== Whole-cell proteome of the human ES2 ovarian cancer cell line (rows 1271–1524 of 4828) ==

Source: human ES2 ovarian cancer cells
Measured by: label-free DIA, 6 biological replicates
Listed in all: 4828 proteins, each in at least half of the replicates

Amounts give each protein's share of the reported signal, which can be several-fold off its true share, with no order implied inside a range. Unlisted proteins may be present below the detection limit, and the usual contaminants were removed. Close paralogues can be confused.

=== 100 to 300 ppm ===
{"gene": "AASDHPPT", "protein": "L-aminoadipate-semialdehyde dehydrogenase-phosphopantetheinyl transferase"}
{"gene": "ACO2", "protein": "Aconitate hydratase, mitochondrial"}
{"gene": "ACTG1", "protein": "Actin, cytoplasmic 2"}
{"gene": "ADH5", "protein": "Alcohol dehydrogenase class-3"}
{"gene": "AIP", "protein": "AH receptor-interacting protein"}
{"gene": "AP2A1", "protein": "AP-2 complex subunit alpha-1"}
{"gene": "APOO", "protein": "MICOS complex subunit MIC26"}
{"gene": "ASPH", "protein": "Aspartyl/asparaginyl beta-hydroxylase"}
{"gene": "ATP5MK", "protein": "ATP synthase F(0) complex subunit k, mitochondrial"}
{"gene": "ATP6V1B2", "protein": "V-type proton ATPase subunit B, brain isoform"}
{"gene": "ATXN2L", "protein": "Ataxin-2-like protein"}
{"gene": "BCAT1", "protein": "Branched-chain-amino-acid aminotransferase, cytosolic"}
{"gene": "BLVRA", "protein": "Biliverdin reductase A"}
{"gene": "BRAT1", "protein": "Integrator complex assembly factor BRAT1"}
{"gene": "CALD1", "protein": "Caldesmon"}
{"gene": "CD63", "protein": "CD63 antigen"}
{"gene": "CDC42BPB", "protein": "Serine/threonine-protein kinase MRCK beta"}
{"gene": "CHD3/CHD4", "protein": "Chromodomain-helicase-DNA-binding protein 3"}
{"gene": "CHD4", "protein": "Chromodomain-helicase-DNA-binding protein 4"}
{"gene": "CIAPIN1", "protein": "Anamorsin"}
{"gene": "CLUH", "protein": "Clustered mitochondria protein homolog"}
{"gene": "CNPY2", "protein": "Protein canopy homolog 2"}
{"gene": "COPS2", "protein": "COP9 signalosome complex subunit 2"}
{"gene": "CPSF1", "protein": "Cleavage and polyadenylation specificity factor subunit 1"}
{"gene": "CSTF1", "protein": "Cleavage stimulation factor subunit 1"}
{"gene": "CYRIB", "protein": "CYFIP-related Rac1 interactor B"}
{"gene": "DARS2", "protein": "Aspartate--tRNA ligase, mitochondrial"}
{"gene": "DDX27", "protein": "Probable ATP-dependent RNA helicase DDX27"}
{"gene": "DDX47", "protein": "Probable ATP-dependent RNA helicase DDX47"}
{"gene": "DNAJA2", "protein": "DnaJ homolog subfamily A member 2"}
{"gene": "DNAJB1", "protein": "DnaJ homolog subfamily B member 1"}
{"gene": "DNAJB4", "protein": "DnaJ homolog subfamily B member 4"}
{"gene": "DNAJC7", "protein": "DnaJ homolog subfamily C member 7"}
{"gene": "DPYSL2", "protein": "Dihydropyrimidinase-related protein 2"}
{"gene": "DVL2", "protein": "Segment polarity protein dishevelled homolog DVL-2"}
{"gene": "EEF1E1", "protein": "Eukaryotic translation elongation factor 1 epsilon-1"}
{"gene": "EIF1B/EIF1", "protein": "Eukaryotic translation initiation factor 1b"}
{"gene": "EIF2B1", "protein": "Translation initiation factor eIF2B subunit alpha"}
{"gene": "EIF4E", "protein": "Eukaryotic translation initiation factor 4E"}
{"gene": "EMC3", "protein": "ER membrane protein complex subunit 3"}
{"gene": "ERAL1", "protein": "GTPase Era, mitochondrial"}
{"gene": "EXOSC2", "protein": "Exosome complex component RRP4"}
{"gene": "FAM3C", "protein": "Protein FAM3C"}
{"gene": "FKBP11", "protein": "Peptidyl-prolyl cis-trans isomerase FKBP11"}
{"gene": "GALNT2", "protein": "Polypeptide N-acetylgalactosaminyltransferase 2"}
{"gene": "GNL3L", "protein": "Guanine nucleotide-binding protein-like 3-like protein"}
{"gene": "GOPC", "protein": "Golgi-associated PDZ and coiled-coil motif-containing protein"}
{"gene": "GPX8", "protein": "Probable glutathione peroxidase 8"}
{"gene": "GRB2", "protein": "Growth factor receptor-bound protein 2"}
{"gene": "GRPEL1", "protein": "GrpE protein homolog 1, mitochondrial"}
{"gene": "H1-3", "protein": "Histone H1.3"}
{"gene": "HACD3", "protein": "Very-long-chain (3R)-3-hydroxyacyl-CoA dehydratase 3"}
{"gene": "HADH", "protein": "Hydroxyacyl-coenzyme A dehydrogenase, mitochondrial"}
{"gene": "HDAC1", "protein": "Histone deacetylase 1"}
{"gene": "HINT2", "protein": "Adenosine 5'-monophosphoramidase HINT2"}
{"gene": "HUWE1", "protein": "E3 ubiquitin-protein ligase HUWE1"}
{"gene": "IDI1", "protein": "Isopentenyl-diphosphate Delta-isomerase 1"}
{"gene": "IGF2BP2", "protein": "Insulin-like growth factor 2 mRNA-binding protein 2"}
{"gene": "IMMT", "protein": "MICOS complex subunit MIC60"}
{"gene": "IPO9", "protein": "Importin-9"}
{"gene": "KIF2A", "protein": "Kinesin-like protein KIF2A"}
{"gene": "LONP1", "protein": "Lon protease homolog, mitochondrial"}
{"gene": "ME1", "protein": "NADP-dependent malic enzyme"}
{"gene": "MRPL18", "protein": "Large ribosomal subunit protein uL18m"}
{"gene": "MRPL24", "protein": "Large ribosomal subunit protein uL24m"}
{"gene": "MRPL47", "protein": "Large ribosomal subunit protein uL29m"}
{"gene": "MSH6", "protein": "DNA mismatch repair protein Msh6"}
{"gene": "MTHFD1L", "protein": "Monofunctional C1-tetrahydrofolate synthase, mitochondrial"}
{"gene": "MTREX", "protein": "Exosome RNA helicase MTR4"}
{"gene": "NAPA", "protein": "Alpha-soluble NSF attachment protein"}
{"gene": "NCBP2", "protein": "Nuclear cap-binding protein subunit 2"}
{"gene": "NDUFA2", "protein": "NADH dehydrogenase [ubiquinone] 1 alpha subcomplex subunit 2"}
{"gene": "NDUFAF2", "protein": "NADH dehydrogenase [ubiquinone] 1 alpha subcomplex assembly factor 2"}
{"gene": "NDUFS2", "protein": "NADH dehydrogenase [ubiquinone] iron-sulfur protein 2, mitochondrial"}
{"gene": "NIT2", "protein": "Omega-amidase NIT2"}
{"gene": "NLN", "protein": "Neurolysin, mitochondrial"}
{"gene": "NOB1", "protein": "RNA-binding protein NOB1"}
{"gene": "NSA2", "protein": "Ribosome biogenesis protein NSA2 homolog"}
{"gene": "NUDT3", "protein": "Diphosphoinositol polyphosphate phosphohydrolase 1"}
{"gene": "NUP153", "protein": "Nuclear pore complex protein Nup153"}
{"gene": "PALM2AKAP2", "protein": "PALM2-AKAP2 fusion protein"}
{"gene": "PBRM1", "protein": "Protein polybromo-1"}
{"gene": "PDHB", "protein": "Pyruvate dehydrogenase E1 component subunit beta, mitochondrial"}
{"gene": "PEPD", "protein": "Xaa-Pro dipeptidase"}
{"gene": "PGAM5", "protein": "Serine/threonine-protein phosphatase PGAM5, mitochondrial"}
{"gene": "PMM2", "protein": "Phosphomannomutase 2"}
{"gene": "PNPT1", "protein": "Polyribonucleotide nucleotidyltransferase 1, mitochondrial"}
{"gene": "POLDIP2", "protein": "Polymerase delta-interacting protein 2"}
{"gene": "POLR1F", "protein": "DNA-directed RNA polymerase I subunit RPA43"}
{"gene": "POLR2A", "protein": "DNA-directed RNA polymerase II subunit RPB1"}
{"gene": "POLR2B", "protein": "DNA-directed RNA polymerase II subunit RPB2"}
{"gene": "POP1", "protein": "Ribonucleases P/MRP protein subunit POP1"}
{"gene": "PPP2R2A", "protein": "Serine/threonine-protein phosphatase 2A 55 kDa regulatory subunit B alpha isoform"}
{"gene": "PPP3CA", "protein": "Protein phosphatase 3 catalytic subunit alpha"}
{"gene": "PPP4C", "protein": "Serine/threonine-protein phosphatase 4 catalytic subunit"}
{"gene": "PPP4R1", "protein": "Serine/threonine-protein phosphatase 4 regulatory subunit 1"}
{"gene": "PRKACA/PRKACB", "protein": "cAMP-dependent protein kinase catalytic subunit alpha"}
{"gene": "PSMD9", "protein": "26S proteasome non-ATPase regulatory subunit 9"}
{"gene": "PTPN23", "protein": "Tyrosine-protein phosphatase non-receptor type 23"}
{"gene": "QKI", "protein": "KH domain-containing RNA-binding protein QKI"}
{"gene": "QSOX1", "protein": "Sulfhydryl oxidase 1"}
{"gene": "RDH11", "protein": "Retinol dehydrogenase 11"}
{"gene": "REEP5", "protein": "Receptor expression-enhancing protein 5"}
{"gene": "RFC2", "protein": "Replication factor C subunit 2"}
{"gene": "SAE1", "protein": "SUMO-activating enzyme subunit 1"}
{"gene": "SAMM50", "protein": "Sorting and assembly machinery component 50 homolog"}
{"gene": "SEC13", "protein": "Protein SEC13 homolog"}
{"gene": "SEC23B", "protein": "Protein transport protein Sec23B"}
{"gene": "SH3KBP1", "protein": "SH3 domain-containing kinase-binding protein 1"}
{"gene": "SNRPA", "protein": "U1 small nuclear ribonucleoprotein A"}
{"gene": "SNX12", "protein": "Sorting nexin-12"}
{"gene": "SPART", "protein": "Spartin"}
{"gene": "SQOR", "protein": "Sulfide:quinone oxidoreductase, mitochondrial"}
{"gene": "SRP68", "protein": "Signal recognition particle subunit SRP68"}
{"gene": "STX7", "protein": "Syntaxin-7"}
{"gene": "TCOF1", "protein": "Treacle protein"}
{"gene": "TFAM", "protein": "Transcription factor A, mitochondrial"}
{"gene": "TIAL1", "protein": "Nucleolysin TIAR"}
{"gene": "TMT1A", "protein": "Thiol S-methyltransferase TMT1A"}
{"gene": "TOMM70", "protein": "Mitochondrial import receptor subunit TOM70"}
{"gene": "TTC1", "protein": "Tetratricopeptide repeat protein 1"}
{"gene": "TTC4", "protein": "Tetratricopeptide repeat protein 4"}
{"gene": "UCK2", "protein": "Uridine-cytidine kinase 2"}
{"gene": "UFD1", "protein": "Ubiquitin recognition factor in ER-associated degradation protein 1"}
{"gene": "UFL1", "protein": "E3 UFM1-protein ligase 1"}
{"gene": "VTA1", "protein": "Vacuolar protein sorting-associated protein VTA1 homolog"}
{"gene": "WDR18", "protein": "WD repeat-containing protein 18"}
{"gene": "WDR75", "protein": "WD repeat-containing protein 75"}
{"gene": "YME1L1", "protein": "ATP-dependent zinc metalloprotease YME1L1"}

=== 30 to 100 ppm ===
{"symbol": "AAK1", "description": "AP2-associated protein kinase 1"}
{"symbol": "AARSD1", "description": "Alanyl-tRNA editing protein Aarsd1"}
{"symbol": "AHCYL1/AHCYL2", "description": "S-adenosylhomocysteine hydrolase-like protein 1"}
{"symbol": "AK6", "description": "Adenylate kinase isoenzyme 6"}
{"symbol": "ANLN", "description": "Anillin"}
{"symbol": "AP1G1", "description": "AP-1 complex subunit gamma-1"}
{"symbol": "ARHGAP18", "description": "Rho GTPase-activating protein 18"}
{"symbol": "ARMT1", "description": "Damage-control phosphatase ARMT1"}
{"symbol": "ATAD3A", "description": "ATPase family AAA domain-containing protein 3A"}
{"symbol": "BAZ1B", "description": "Tyrosine-protein kinase BAZ1B"}
{"symbol": "BPNT1", "description": "3'(2'),5'-bisphosphate nucleotidase 1"}
{"symbol": "BTAF1", "description": "TATA-binding protein-associated factor 172"}
{"symbol": "BYSL", "description": "Bystin"}
{"symbol": "CASP3", "description": "Caspase-3"}
{"symbol": "CAVIN3", "description": "Caveolae-associated protein 3"}
{"symbol": "CBX1", "description": "Chromobox protein homolog 1"}
{"symbol": "CD2AP", "description": "CD2-associated protein"}
{"symbol": "CNRIP1", "description": "CB1 cannabinoid receptor-interacting protein 1"}
{"symbol": "COASY", "description": "Bifunctional coenzyme A synthase"}
{"symbol": "COPS4", "description": "COP9 signalosome complex subunit 4"}
{"symbol": "CPSF3", "description": "Cleavage and polyadenylation specificity factor subunit 3"}
{"symbol": "CSNK1A1", "description": "Casein kinase I isoform alpha"}
{"symbol": "CSNK2A2", "description": "Casein kinase II subunit alpha'"}
{"symbol": "CUL2", "description": "Cullin-2"}
{"symbol": "DCTN3", "description": "Dynactin subunit 3"}
{"symbol": "DIAPH1", "description": "Protein diaphanous homolog 1"}
{"symbol": "DNAJC9", "description": "DnaJ homolog subfamily C member 9"}
{"symbol": "DNPH1", "description": "5-hydroxymethyl-dUMP N-hydrolase"}
{"symbol": "DYNC1LI2", "description": "Cytoplasmic dynein 1 light intermediate chain 2"}
{"symbol": "EIF2B3", "description": "Translation initiation factor eIF2B subunit gamma"}
{"symbol": "EMC1", "description": "ER membrane protein complex subunit 1"}
{"symbol": "ERLIN2", "description": "Erlin-2"}
{"symbol": "ERP44", "description": "Endoplasmic reticulum resident protein 44"}
{"symbol": "FAH", "description": "Fumarylacetoacetase"}
{"symbol": "FAM91A1", "description": "Protein FAM91A1"}
{"symbol": "FARSA", "description": "Phenylalanine--tRNA ligase alpha subunit"}
{"symbol": "GGH", "description": "Gamma-glutamyl hydrolase"}
{"symbol": "GNAI3", "description": "Guanine nucleotide-binding protein G(i) subunit alpha-3"}
{"symbol": "GTF2F1", "description": "General transcription factor IIF subunit 1"}
{"symbol": "HLA-A", "description": "HLA class I histocompatibility antigen, A alpha chain"}
{"symbol": "HSD17B10", "description": "3-hydroxyacyl-CoA dehydrogenase type-2"}
{"symbol": "IGF2R", "description": "Cation-independent mannose-6-phosphate receptor"}
{"symbol": "ITGA6", "description": "Integrin alpha-6"}
{"symbol": "JMJD6", "description": "Bifunctional arginine demethylase and lysyl-hydroxylase JMJD6"}
{"symbol": "KIF21A", "description": "Kinesin-like protein KIF21A"}
{"symbol": "LACTB", "description": "Serine beta-lactamase-like protein LACTB, mitochondrial"}
{"symbol": "LSM6", "description": "U6 snRNA-associated Sm-like protein LSm6"}
{"symbol": "MAP1B", "description": "Microtubule-associated protein 1B"}
{"symbol": "MBOAT7", "description": "Membrane-bound acylglycerophosphatidylinositol O-acyltransferase MBOAT7"}
{"symbol": "MOGS", "description": "Mannosyl-oligosaccharide glucosidase"}
{"symbol": "MRPL53", "description": "Large ribosomal subunit protein mL53"}
{"symbol": "MRPL58", "description": "Large ribosomal subunit protein mL62"}
{"symbol": "MRPS24", "description": "Small ribosomal subunit protein uS3m"}
{"symbol": "MYH10", "description": "Myosin-10"}
{"symbol": "NCKAP1", "description": "Nck-associated protein 1"}
{"symbol": "NCOA5", "description": "Nuclear receptor coactivator 5"}
{"symbol": "NCSTN", "description": "Nicastrin"}
{"symbol": "NDUFA9", "description": "NADH dehydrogenase [ubiquinone] 1 alpha subcomplex subunit 9, mitochondrial"}
{"symbol": "NDUFB4", "description": "NADH dehydrogenase [ubiquinone] 1 beta subcomplex subunit 4"}
{"symbol": "NDUFC2", "description": "NADH dehydrogenase [ubiquinone] 1 subunit C2"}
{"symbol": "NDUFS3", "description": "NADH dehydrogenase [ubiquinone] iron-sulfur protein 3, mitochondrial"}
{"symbol": "NUP188", "description": "Nucleoporin NUP188"}
{"symbol": "NUP88", "description": "Nuclear pore complex protein Nup88"}
{"symbol": "PAK1IP1", "description": "p21-activated protein kinase-interacting protein 1"}
{"symbol": "PARVB/PARVA", "description": "Beta-parvin"}
{"symbol": "PDCD10", "description": "Programmed cell death protein 10"}
{"symbol": "PDCD11", "description": "Protein RRP5 homolog"}
{"symbol": "PLAA", "description": "Phospholipase A-2-activating protein"}
{"symbol": "PNN", "description": "Pinin"}
{"symbol": "PNPLA6", "description": "Patatin-like phospholipase domain-containing protein 6"}
{"symbol": "PNPO", "description": "Pyridoxine-5'-phosphate oxidase"}
{"symbol": "PPIH", "description": "Peptidyl-prolyl cis-trans isomerase H"}
{"symbol": "PPIL1", "description": "Peptidyl-prolyl cis-trans isomerase-like 1"}
{"symbol": "PPP1R12A", "description": "Protein phosphatase 1 regulatory subunit 12A"}
{"symbol": "PRKAA1", "description": "5'-AMP-activated protein kinase catalytic subunit alpha-1"}
{"symbol": "PRPF40A", "description": "Pre-mRNA-processing factor 40 homolog A"}
{"symbol": "PSMB8", "description": "Proteasome subunit beta type-8"}
{"symbol": "PSPC1", "description": "Paraspeckle component 1"}
{"symbol": "PTPN11", "description": "Tyrosine-protein phosphatase non-receptor type 11"}
{"symbol": "PWP2", "description": "Periodic tryptophan protein 2 homolog"}
{"symbol": "PYCR3", "description": "Pyrroline-5-carboxylate reductase 3"}
{"symbol": "RAB21", "description": "Ras-related protein Rab-21"}
{"symbol": "RAB6A", "description": "Ras-related protein Rab-6A"}
{"symbol": "RABGGTB", "description": "Geranylgeranyl transferase type-2 subunit beta"}
{"symbol": "RABIF", "description": "Guanine nucleotide exchange factor MSS4"}
{"symbol": "RBMS1", "description": "RNA-binding motif, single-stranded-interacting protein 1"}
{"symbol": "RCL1", "description": "RNA 3'-terminal phosphate cyclase-like protein"}
{"symbol": "RFC3", "description": "Replication factor C subunit 3"}
{"symbol": "RPA2", "description": "Replication protein A 32 kDa subunit"}
{"symbol": "RRP1", "description": "Ribosomal RNA processing protein 1 homolog A"}
{"symbol": "RRP15", "description": "RRP15-like protein"}
{"symbol": "RRP1B", "description": "Ribosomal RNA processing protein 1 homolog B"}
{"symbol": "RRS1", "description": "Ribosome biogenesis regulatory protein homolog"}
{"symbol": "SH3GLB1", "description": "Endophilin-B1"}
{"symbol": "SMARCB1", "description": "SWI/SNF-related matrix-associated actin-dependent regulator of chromatin subfamily B member 1"}
{"symbol": "SMNDC1", "description": "Survival of motor neuron-related-splicing factor 30"}
{"symbol": "SPAG9", "description": "C-Jun-amino-terminal kinase-interacting protein 4"}
{"symbol": "SPCS2", "description": "Signal peptidase complex subunit 2"}
{"symbol": "SRPRB", "description": "Signal recognition particle receptor subunit beta"}
{"symbol": "SRSF2", "description": "Serine/arginine-rich splicing factor 2"}
{"symbol": "STAM2", "description": "Signal transducing adapter molecule 2"}
{"symbol": "STEAP4", "description": "Metalloreductase STEAP4"}
{"symbol": "TACO1", "description": "Translational activator of cytochrome c oxidase 1"}
{"symbol": "TBC1D23", "description": "TBC1 domain family member 23"}
{"symbol": "TECR", "description": "Very-long-chain enoyl-CoA reductase"}
{"symbol": "THUMPD3", "description": "tRNA (guanine(6)-N(2))-methyltransferase THUMP3"}
{"symbol": "TMEM263", "description": "Transmembrane protein 263"}
{"symbol": "TMEM97", "description": "Sigma intracellular receptor 2"}
{"symbol": "TMX3", "description": "Protein disulfide-isomerase TMX3"}
{"symbol": "TNKS1BP1", "description": "182 kDa tankyrase-1-binding protein"}
{"symbol": "TRIP13", "description": "Pachytene checkpoint protein 2 homolog"}
{"symbol": "TTLL12", "description": "Tubulin--tyrosine ligase-like protein 12"}
{"symbol": "TWF2", "description": "Twinfilin-2"}
{"symbol": "UBA6", "description": "Ubiquitin-like modifier-activating enzyme 6"}
{"symbol": "UBE3C", "description": "Ubiquitin-protein ligase E3C"}
{"symbol": "UBTF", "description": "Nucleolar transcription factor 1"}
{"symbol": "USP11", "description": "Ubiquitin carboxyl-terminal hydrolase 11"}
{"symbol": "UTP20", "description": "Small subunit processome component 20 homolog"}
{"symbol": "VASP", "description": "Vasodilator-stimulated phosphoprotein"}
{"symbol": "VPS13C", "description": "Intermembrane lipid transfer protein VPS13C"}
{"symbol": "VPS51", "description": "Vacuolar protein sorting-associated protein 51 homolog"}
{"symbol": "WDR3", "description": "WD repeat-containing protein 3"}
{"symbol": "WRNIP1", "description": "ATPase WRNIP1"}
{"symbol": "XPOT", "description": "Exportin-T"}
{"symbol": "ZC3HAV1", "description": "Zinc finger CCCH-type antiviral protein 1"}